PA14_16550 (Putative transcriptional regulator, TetR family), Pseudomonas aeruginosa [A0A0H2ZEQ0]

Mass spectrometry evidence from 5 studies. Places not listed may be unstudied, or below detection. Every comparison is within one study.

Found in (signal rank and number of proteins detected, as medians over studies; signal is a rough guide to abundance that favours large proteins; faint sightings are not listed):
- cultured cells [no. 1300 of 2700 (4 studies, 900 to 1500)]

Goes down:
- Pseudomonas aeruginosa UCBPP-PA14 cells in MOPS minimal medium | nutrient-replete growth vs 48 h nitrogen starvation | 1.6-fold (n=4)
- Pseudomonas aeruginosa PA14 liquid cultures | 6 h vs 1 h of growth | 1.6-fold (n=4)